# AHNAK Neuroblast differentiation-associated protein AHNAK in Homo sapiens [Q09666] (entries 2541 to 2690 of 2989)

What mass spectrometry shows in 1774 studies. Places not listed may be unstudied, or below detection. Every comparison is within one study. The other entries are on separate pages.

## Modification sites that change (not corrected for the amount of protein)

  S5749 phosphorylation (Q09666): human skin-derived mast cells cultured from skin | SCF (30 min) vs untreated | 5.6x lower (n=3)
  S5749 phosphorylation (Q09666): human skin-derived mast cells cultured from skin | SCF (8 min) vs untreated | 7x lower (n=3)
  S5749 phosphorylation (Q09666): human skin-derived mast cells cultured from foreskin tissue | SCF (30 min) vs untreated | 5.6x lower (n=3)
  S5749 phosphorylation (Q09666): human SW-480 colorectal adenocarcinoma cells | LB-100 (4 µM, 12 h) vs untreated | 2.3x lower (n=4)
  S5749 phosphorylation (Q09666): human U2OS cells | SP600125 (10 µM, 48 h) vs DMSO | 1.6x lower (n=3)
  S5752 phosphorylation (Q09666): human 5637 bladder cancer cells | hypoxia and glucose deprivation vs normoxia and glucose-replete | 2.4x higher (n=3)
  S5752 phosphorylation (Q09666): human cardiac myocytes (HCM) in culture | 10% serum (10 min) vs untreated | 1.8x higher (n=4)
  S5752 phosphorylation (Q09666): human H1944 lung adenocarcinoma cells grown after hormone deprivation | hydrocortisone (2.75 µM, 48 h) vs vehicle | 11x higher (n=3)
  S5752 phosphorylation (Q09666): human NCI-H358 lung cancer cells | MRTX1257 (24 h) vs DMSO | 1.7x higher (n=4)
  S5752 phosphorylation (Q09666): human HaCaT cells | 10% serum (10 min) vs untreated | 2.2x higher (n=4)
  S5752 phosphorylation (Q09666): human foreskin fibroblast HFF-1 cells | monkeypox virus infection (12 h) vs mock | 2.7x lower (n=5)
  S5752 phosphorylation (Q09666): human foreskin fibroblast HFF-1 cells | monkeypox virus infection (24 h) vs mock | 1.8x lower (n=5)
  S5752 phosphorylation (Q09666): human MIA PaCa-2 pancreatic cancer cells | MRTX1257 (24 h) vs DMSO | 1.5x higher (n=4)
  S5752 phosphorylation (Q09666): human ML-1 cells | 10% serum (10 min) vs untreated | 1.5x higher (n=4)
  S5752 phosphorylation (Q09666): human MM.1S multiple myeloma cells | 18 nM carfilzomib (24 h) vs DMSO | 13x higher (n=3)
  S5752 phosphorylation (Q09666): human OE19 oesophageal adenocarcinoma cells | lapatinib (24 h) vs DMSO | 1.9x higher (n=3)
  S5752 phosphorylation (Q09666): human PANC-1 pancreatic carcinoma cells | vvDD-IL2 vaccinia virus infection vs mock | 1.9x lower (n=4)
  S5752 phosphorylation (Q09666): human RPE-1 retinal pigment epithelial cells | DYRK1A(WT)-SFB overexpression vs parental | 1.6x higher (n=4)
  S5752 phosphorylation (Q09666): human RPE-1 retinal pigment epithelial cells | kinase-dead DYRK1A(K188R)-SFB vs wild-type DYRK1A-SFB overexpression | 1.4x lower (n=4)
  S5752 phosphorylation (Q09666): differentiated human SGBS adipocytes at day 12 | 2 µM rosiglitazone vs solvent control | 1.8x lower (n=4)
  S5752 phosphorylation (Q09666): human SW837 colorectal cancer cells | MRTX1257 (24 h) vs DMSO | 1.8x higher (n=4)
  S5752 phosphorylation (Q09666): human SW837 colorectal cancer cells | MRTX1257 (72 h) vs DMSO | 2x higher (n=4)
  S5752 phosphorylation (Q09666): human T24 bladder cancer cells | hypoxia and glucose deprivation vs normoxia and glucose-replete | 2.1x higher (n=3)
  S5752 phosphorylation (Q09666): human U251 glioblastoma cells | 10 µM ALGERNON (72 h) vs untreated | 2x lower (n=4)
  S5752 phosphorylation (Q09666): human U2OS cells | SP600125 (10 µM, 48 h) vs DMSO | 1.5x lower (n=3)
  S5762 phosphorylation (Q09666): human 5637 bladder cancer cells | hypoxia and glucose deprivation vs normoxia and glucose-replete | 8.4x higher (n=3)
  S5762 phosphorylation (Q09666): human 59M ovarian cancer cells | CT45 siRNA vs control siRNA, carboplatin | 4.6x higher (n=4)
  S5762 phosphorylation (Q09666): human H1944 lung adenocarcinoma cells grown after hormone deprivation | hydrocortisone (2.75 µM, 48 h) vs vehicle | 3.4x higher (n=3)
  S5762 phosphorylation (Q09666): human NCI-H358 lung cancer cells | MRTX1257 (24 h) vs DMSO | 1.4x lower (n=4)
  S5762 phosphorylation (Q09666): human RPE1 epithelial cells | DYRK1B-SFB overexpression (doxycycline, 36 h) vs DYRK1B control line | 2x lower (n=2)
  S5762 phosphorylation (Q09666): differentiated human SGBS adipocytes at day 12 | 2 µM rosiglitazone vs solvent control | 9.9x lower (n=4)
  S5762 phosphorylation (Q09666): differentiated human SGBS adipocytes at day 12 vs human SGBS preadipocytes | differentiated adipocytes (solvent) vs preadipocytes | 3.5x higher (n=4)
  S5762 phosphorylation (Q09666): human SW837 colorectal cancer cells | MRTX1257 (72 h) vs DMSO | 1.6x higher (n=4)
  S5762 phosphorylation (Q09666): human U2OS cells | SP600125 (10 µM, 48 h) vs DMSO | 1.9x lower (n=3)
  S5763 phosphorylation (Q09666): human BT-474 cells | 10% serum (10 min) vs untreated | 1.6x higher (n=4)
  S5763 phosphorylation (Q09666): human cardiac myocytes (HCM) in culture | 10% serum (10 min) vs untreated | 2.8x higher (n=4)
  S5763 phosphorylation (Q09666): human H1975 lung adenocarcinoma cells | osimertinib-resistant AZR3 vs sensitive parental, both treated with 50 nM osimertinib for 1 h | 2x higher (n=3)
  S5763 phosphorylation (Q09666): human H1975 lung adenocarcinoma cells | osimertinib-resistant AZR4 vs sensitive parental, both treated with 50 nM osimertinib for 1 h | 2.2x higher (n=3)
  S5763 phosphorylation (Q09666): human NCI-H358 lung cancer cells | MRTX1257 (24 h) vs DMSO | 1.5x lower (n=4)
  S5763 phosphorylation (Q09666): left ventricle myocardium of adult humans | advanced heart failure vs non-failing control | 1.7x lower (n=8)
  S5763 phosphorylation (Q09666): human foreskin fibroblast HFF-1 cells | monkeypox virus infection (24 h) vs mock | 2.3x higher (n=5)
  S5763 phosphorylation (Q09666): human HMEC-1 microvascular endothelial cells | calcium ionophore-derived EVs (30 min) vs PBS | 2.2x lower (n=3)
  S5763 phosphorylation (Q09666): mononuclear cells from acute myeloid leukemia patient blood, snap-frozen | overnight delay vs direct processing, both snap-frozen | 2x lower (n=2)
  S5763 phosphorylation (Q09666): human ML-1 cells | 10% serum (10 min) vs untreated | 1.6x higher (n=4)
  S5763 phosphorylation (Q09666): human MM.1S multiple myeloma cells | 18 nM carfilzomib (24 h) vs DMSO | 53x higher (n=3)
  S5763 phosphorylation (Q09666): human OVCAR5 ovarian cancer cells | cisplatin for 24 h vs untreated, V5 control cells | 2.4x higher (n=4)
  S5763 phosphorylation (Q09666): human RPE1 epithelial cells | DYRK1B-SFB overexpression (doxycycline, 36 h) vs DYRK1B control line | 1.3x lower (n=2)
  S5763 phosphorylation (Q09666): human RPE-1 retinal pigment epithelial cells | kinase-dead DYRK1A(K188R)-SFB vs wild-type DYRK1A-SFB overexpression | 1.3x higher (n=4)
  S5763 phosphorylation (Q09666): differentiated human SGBS adipocytes at day 12 | 2 µM rosiglitazone vs solvent control | 3.8x lower (n=4)
  S5763 phosphorylation (Q09666): differentiated human SGBS adipocytes at day 12 vs human SGBS preadipocytes | differentiated adipocytes (solvent) vs preadipocytes | 1.8x higher (n=4)
  S5763 phosphorylation (Q09666): human skin-derived mast cells cultured from skin | SCF (8 min) vs untreated | 5.8x higher (n=3)
  S5763 phosphorylation (Q09666): human pluripotent stem cells differentiating into cerebral organoids | 8 days vs 0 min of differentiation | 1.5x lower (n=4)
  S5763 phosphorylation (Q09666): human SW837 colorectal cancer cells | MRTX1257 (72 h) vs DMSO | 1.7x higher (n=4)
  S5763 phosphorylation (Q09666): human U2OS cells | SP600125 (10 µM, 48 h) vs DMSO | 1.5x lower (n=3)
  S5769 phosphorylation (Q09666): human PANC-1 pancreatic carcinoma cells | vvDD-IL2 vaccinia virus infection vs mock | 1.5x higher (n=4)
  S5769 phosphorylation (Q09666): human retinal pigment epithelial cells | USP7 inhibitor (4 h) vs untreated | 2.6x higher (n=2)
  S5769 phosphorylation (Q09666): human RPE-1 retinal pigment epithelial cells | DYRK1A(WT)-SFB overexpression vs parental | 1.8x lower (n=4)
  S5769 phosphorylation (Q09666): human RPE-1 retinal pigment epithelial cells | kinase-dead DYRK1A(K188R)-SFB vs wild-type DYRK1A-SFB overexpression | 2.1x higher (n=4)
  S5769 phosphorylation (Q09666): human SW-480 colorectal adenocarcinoma cells | LB-100 (4 µM, 12 h) vs untreated | 1.9x higher (n=4)
  S5780 phosphorylation (Q09666): human 5637 bladder cancer cells | hypoxia and glucose deprivation vs normoxia and glucose-replete | 2.9x lower (n=3)
  S5780 phosphorylation (Q09666): human coronary artery endothelial cells in culture | VEGFA (15 min) vs untreated | 8.7x higher (n=4)
  S5780 phosphorylation (Q09666): human DLD-1 cells | 10% serum (10 min) vs untreated | 4.8x higher (n=4)
  S5780 phosphorylation (Q09666): human NCI-H358 lung cancer cells | MRTX1257 (24 h) vs DMSO | 3.7x lower (n=4)
  S5780 phosphorylation (Q09666): human HaCaT cells | 10% serum (10 min) vs untreated | 3.1x higher (n=4)
  S5780 phosphorylation (Q09666): human foreskin fibroblast HFF-1 cells | monkeypox virus infection (12 h) vs mock | 3.3x higher (n=5)
  S5780 phosphorylation (Q09666): human MCF-7 breast cancer cells | FGF4 (1 h) vs untreated | 7.7x higher (n=3)
  S5780 phosphorylation (Q09666): human MM.1S multiple myeloma cells | 18 nM carfilzomib (24 h) vs DMSO | 22x higher (n=3)
  S5780 phosphorylation (Q09666): human OE19 oesophageal adenocarcinoma cells | lapatinib (24 h) vs DMSO | 1.9x higher (n=3)
  S5780 phosphorylation (Q09666): human OVCAR-8 ovarian cancer cells | brigatinib (2.5 µM, 24 h) vs untreated | 2x lower (n=3)
  S5780 phosphorylation (Q09666): human PANC-1 pancreatic carcinoma cells | vvDD-IL2 vaccinia virus infection vs mock | 1.4x higher (n=4)
  S5780 phosphorylation (Q09666): human retinal pigment epithelial cells | okadaic acid vs untreated | 1.5x lower (n=3)
  S5780 phosphorylation (Q09666): differentiated human SGBS adipocytes at day 12 | 2 µM rosiglitazone vs solvent control | 5.5x lower (n=4)
  S5780 phosphorylation (Q09666): human skin-derived mast cells cultured from skin | SCF (8 min) vs untreated | quantified only in SCF 8 min (n=3)
  S5780 phosphorylation (Q09666): human skin-derived mast cells cultured from foreskin tissue | SCF (8 min) vs untreated | quantified only in SCF 8 min (n=3)
  S5780 phosphorylation (Q09666): human SW837 colorectal cancer cells | MRTX1257 (72 h) vs DMSO | 2.3x higher (n=4)
  S5780 phosphorylation (Q09666): human T24 bladder cancer cells | hypoxia and glucose deprivation vs normoxia and glucose-replete | 2x lower (n=3)
  S5780 phosphorylation (Q09666): orthotopic xenograft tumours of human HPAF-II pancreatic cancer cells in NSG mice | ETC-159 (56 h) vs vehicle | 9.9x higher (n=5)
  S5782 phosphorylation (Q09666): human BT-474 cells | 10% serum (10 min) vs untreated | 1.7x lower (n=4)
  S5782 phosphorylation (Q09666): human cardiac myocytes (HCM) in culture | 10% serum (10 min) vs untreated | 2.7x lower (n=4)
  S5782 phosphorylation (Q09666): human NCI-H358 lung cancer cells | MRTX1257 (24 h) vs DMSO | 1.4x higher (n=4)
  S5782 phosphorylation (Q09666): human HCT116 cells | Salmonella infection (2 h) vs uninfected | 1.8x higher (n=3)
  S5782 phosphorylation (Q09666): human HCT116 cells | Salmonella infection for 2 h vs 30 min | 1.7x higher (n=3)
  S5782 phosphorylation (Q09666): human MM.1S multiple myeloma cells | 18 nM carfilzomib (24 h) vs DMSO | 5.5x higher (n=3)
  S5782 phosphorylation (Q09666): human OE19 oesophageal adenocarcinoma cells | lapatinib (24 h) vs DMSO | 2x higher (n=3)
  S5782 phosphorylation (Q09666): human pancreatic tissue | pancreatic tumor vs non-tumor tissue | 3.1x higher (n=15)
  S5782 phosphorylation (Q09666): human retinal pigment epithelial cells | USP7 inhibitor (4 h) vs untreated | 1.4x lower (n=2)
  S5782 phosphorylation (Q09666): human retinal pigment epithelial cells | okadaic acid vs untreated | 1.9x lower (n=3)
  S5782 phosphorylation (Q09666): differentiated human SGBS adipocytes at day 12 | 2 µM rosiglitazone vs solvent control | 3.2x lower (n=4)
  S5782 phosphorylation (Q09666): differentiated human SGBS adipocytes at day 12 vs human SGBS preadipocytes | differentiated adipocytes (solvent) vs preadipocytes | 2.2x lower (n=4)
  S5782 phosphorylation (Q09666): human skin-derived mast cells cultured from skin | SCF (8 min) vs untreated | 1.6x lower (n=3)
  S5782 phosphorylation (Q09666): human skin-derived mast cells cultured from skin | SCF (30 min) vs untreated | 3.3x lower (n=3)
  S5782 phosphorylation (Q09666): human skin-derived mast cells cultured from foreskin tissue | SCF (8 min) vs untreated | 1.6x lower (n=3)
  S5782 phosphorylation (Q09666): human skin-derived mast cells cultured from foreskin tissue | SCF (30 min) vs untreated | 3.3x lower (n=3)
  S5782 phosphorylation (Q09666): human SW-480 colorectal adenocarcinoma cells | LB-100 (4 µM, 12 h) vs untreated | 1.9x lower (n=4)
  S5782 phosphorylation (Q09666): human SW837 colorectal cancer cells | MRTX1257 (24 h) vs DMSO | 1.3x higher (n=4)
  S5782 phosphorylation (Q09666): orthotopic xenograft tumours of human HPAF-II pancreatic cancer cells in NSG mice | ETC-159 (56 h) vs vehicle | 11x higher (n=5)
  S5784 phosphorylation (Q09666): human NCI-H358 lung cancer cells | MRTX1257 (24 h) vs DMSO | 1.7x higher (n=4)
  S5784 phosphorylation (Q09666): human retinal pigment epithelial cells | USP7 inhibitor (2 h) vs untreated | 1.4x lower (n=3)
  S5784 phosphorylation (Q09666): human retinal pigment epithelial cells | USP7 inhibitor (4 h) vs untreated | 1.8x lower (n=2)
  S5784 phosphorylation (Q09666): human retinal pigment epithelial cells | okadaic acid vs untreated | 6.4x lower (n=3)
  S5784 phosphorylation (Q09666): differentiated human SGBS adipocytes at day 12 | 2 µM rosiglitazone vs solvent control | 1.8x lower (n=4)
  S5784 phosphorylation (Q09666): human SW837 colorectal cancer cells | MRTX1257 (24 h) vs DMSO | 1.3x higher (n=4)
  S5790 phosphorylation (Q09666): human retinal pigment epithelial cells | USP7 inhibitor (2 h) vs untreated | 2.5x higher (n=3)
  S5790 phosphorylation (Q09666): human retinal pigment epithelial cells | USP7 inhibitor (4 h) vs untreated | 3.6x higher (n=2)
  S5790 phosphorylation (Q09666): human retinal pigment epithelial cells | okadaic acid vs untreated | 5.9x higher (n=3)
  S5790 phosphorylation (Q09666): differentiated human SGBS adipocytes at day 12 | 2 µM rosiglitazone vs solvent control | 2.1x lower (n=4)
  S5793 phosphorylation (Q09666): differentiated human SGBS adipocytes at day 12 | 2 µM rosiglitazone vs solvent control | 3.9x lower (n=4)
  S5793 phosphorylation (Q09666): differentiated human SGBS adipocytes at day 12 vs human SGBS preadipocytes | differentiated adipocytes (solvent) vs preadipocytes | 2.9x higher (n=4)
  S5830 phosphorylation (Q09666): human ACHN kidney cancer cells with RICTOR shRNA vs human ACHN kidney cancer cells with scrambled shRNA | RICTOR shRNA vs scrambled shRNA, both not irradiated | 1.7x higher (n=4)
  S5830 phosphorylation (Q09666): human BT-474 cells | 10% serum (10 min) vs untreated | 3.8x lower (n=4)
  S5830 phosphorylation (Q09666): human H1944 lung adenocarcinoma cells grown after hormone deprivation | hydrocortisone (2.75 µM, 48 h) vs vehicle | 3.9x higher (n=3)
  S5830 phosphorylation (Q09666): human HCT116 cells | Salmonella infection (30 min) vs uninfected | 1.8x lower (n=3)
  S5830 phosphorylation (Q09666): human HCT116 cells | Salmonella infection (2 h) vs uninfected | 2.5x lower (n=3)
  S5830 phosphorylation (Q09666): human MCF-7 breast cancer cells | FGF4 (1 h) vs untreated | 2.6x higher (n=3)
  S5830 phosphorylation (Q09666): human MIA PaCa-2 pancreatic cancer cells | MRTX1257 (24 h) vs DMSO | 2x higher (n=4)
  S5830 phosphorylation (Q09666): human MIA PaCa-2 cells | 10% serum (10 min) vs untreated | 2.1x lower (n=4)
  S5830 phosphorylation (Q09666): human OVCAR5 ovarian cancer cells | cisplatin for 24 h vs untreated, V5 control cells | 2.6x lower (n=4)
  S5830 phosphorylation (Q09666): human OVCAR5 ovarian cancer cells | cisplatin for 24 h vs untreated, V5-CT45 cells | 3.6x lower (n=4)
  S5830 phosphorylation (Q09666): human PANC-1 pancreatic carcinoma cells | vvDD-IL2 vaccinia virus infection vs mock | 1.6x higher (n=4)
  S5830 phosphorylation (Q09666): human retinal pigment epithelial cells | USP7 inhibitor (4 h) vs untreated | 1.8x higher (n=2)
  S5830 phosphorylation (Q09666): human retinal pigment epithelial cells | okadaic acid vs untreated | 2.2x higher (n=3)
  S5830 phosphorylation (Q09666): human RPE1 epithelial cells | DYRK1B-SFB overexpression (doxycycline, 36 h) vs DYRK1B control line | 1.4x lower (n=2)
  S5830 phosphorylation (Q09666): human RPE-1 retinal pigment epithelial cells | kinase-dead DYRK1A(K188R)-SFB vs wild-type DYRK1A-SFB overexpression | 1.4x higher (n=4)
  S5830 phosphorylation (Q09666): human skin-derived mast cells cultured from skin | SCF (8 min) vs untreated | 2.3x higher (n=3)
  S5830 phosphorylation (Q09666): human skin-derived mast cells cultured from skin | SCF (30 min) vs untreated | 2.6x higher (n=3)
  S5830 phosphorylation (Q09666): human skin-derived mast cells cultured from foreskin tissue | SCF (8 min) vs untreated | 2.3x higher (n=3)
  S5830 phosphorylation (Q09666): human skin-derived mast cells cultured from foreskin tissue | SCF (30 min) vs untreated | 2.6x higher (n=3)
  S5830 phosphorylation (Q09666): human T24 bladder cancer cells | hypoxia and glucose deprivation vs normoxia and glucose-replete | 2.2x lower (n=3)
  S5830 phosphorylation (Q09666): human U2OS osteosarcoma cells | ionizing irradiation vs untreated, RNA-Bee lysis | 1.5x higher (n=3)
  S5832 phosphorylation (Q09666): human RPE1 epithelial cells | DYRK1B-SFB overexpression (doxycycline, 36 h) vs DYRK1B control line | 1.4x lower (n=2)
  S5841 phosphorylation (Q09666): human 59M ovarian cancer cells | CT45 siRNA vs control siRNA, carboplatin | 1.6x lower (n=4)
  S5841 phosphorylation (Q09666): human H1944 lung adenocarcinoma cells grown after hormone deprivation | hydrocortisone (2.75 µM, 48 h) vs vehicle | 6.3x higher (n=3)
  S5841 phosphorylation (Q09666): human foreskin fibroblast HFF-1 cells | monkeypox virus infection (24 h) vs mock | 1.7x lower (n=5)
  S5841 phosphorylation (Q09666): human HMEC-1 microvascular endothelial cells | calcium ionophore-derived EVs (30 min) vs PBS | 1.8x higher (n=3)
  S5841 phosphorylation (Q09666): human MM.1S multiple myeloma cells | 18 nM carfilzomib (24 h) vs DMSO | 15x higher (n=3)
  S5841 phosphorylation (Q09666): human retinal pigment epithelial cells | okadaic acid vs untreated | 1.3x higher (n=3)
  S5841 phosphorylation (Q09666): differentiated human SGBS adipocytes at day 12 | 2 µM rosiglitazone vs solvent control | 3.2x lower (n=4)
  S5841 phosphorylation (Q09666): differentiated human SGBS adipocytes at day 12 vs human SGBS preadipocytes | differentiated adipocytes (solvent) vs preadipocytes | 1.8x higher (n=4)
  S5841 phosphorylation (Q09666): human SW-480 colorectal adenocarcinoma cells | LB-100 (4 µM, 12 h) vs untreated | 1.6x lower (n=4)
  S5851 phosphorylation (Q09666): human 59M ovarian cancer cells | CT45 siRNA vs control siRNA, untreated | 1.5x higher (n=4)
  S5851 phosphorylation (Q09666): human cardiac myocytes (HCM) in culture | 10% serum (10 min) vs untreated | 1.6x lower (n=4)
  S5851 phosphorylation (Q09666): human HaCaT cells | 10% serum (10 min) vs untreated | 2x lower (n=4)
  S5851 phosphorylation (Q09666): human HCT116 cells | Salmonella infection (30 min) vs uninfected | 2x lower (n=3)
  S5851 phosphorylation (Q09666): human HCT116 cells | Salmonella infection for 2 h vs 30 min | 1.6x higher (n=3)
  S5851 phosphorylation (Q09666): human foreskin fibroblast HFF-1 cells | monkeypox virus infection (24 h) vs mock | 2.8x lower (n=5)
  S5851 phosphorylation (Q09666): human liver cancer cells | PIM3 overexpression vs control | 1.9x higher (n=3)
  S5851 phosphorylation (Q09666): human PANC-1 pancreatic carcinoma cells | vvDD-IL2 vaccinia virus infection vs mock | 1.3x lower (n=4)
  S5851 phosphorylation (Q09666): human RPE1 epithelial cells | DYRK1B-SFB overexpression (doxycycline, 36 h) vs DYRK1B control line | 1.7x lower (n=2)
  S5851 phosphorylation (Q09666): human skin-derived mast cells cultured from skin | SCF (8 min) vs untreated | 3.8x lower (n=3)
  S5851 phosphorylation (Q09666): human skin-derived mast cells cultured from skin | SCF (30 min) vs untreated | 7.1x lower (n=3)